Title: RING finger and CHY zinc finger domain-containing protein 1 (Rchy1) in Rattus norvegicus [A6KKB6]

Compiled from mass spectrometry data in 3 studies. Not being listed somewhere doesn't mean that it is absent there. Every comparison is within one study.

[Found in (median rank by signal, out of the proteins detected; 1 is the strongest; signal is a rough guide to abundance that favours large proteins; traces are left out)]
  INS-1E cells | no. 4500 of 10000 (1 study)
  heart primordium | no. 4500 of 7200 (1 study)
  primitive heart tube | no. 4800 of 7100 (1 study)

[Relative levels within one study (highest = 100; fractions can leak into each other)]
  fractions of INS-1E cells: cytoplasm 100, whole 46, nucleus 16

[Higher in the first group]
  hippocampus of young (1.5-month-old) male rats; NHE6 knockout vs wild type: 1.4x (n=7)

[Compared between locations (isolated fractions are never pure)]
  Rattus norvegicus INS-1E cells; cytoplasm vs total lysate: 1.5x higher (n=3)
  Rattus norvegicus INS-1E cells; membrane fraction vs total lysate: quantified only in total (n=3)
  Rattus norvegicus INS-1E cells; nucleus vs total lysate: 2.9x lower (n=3)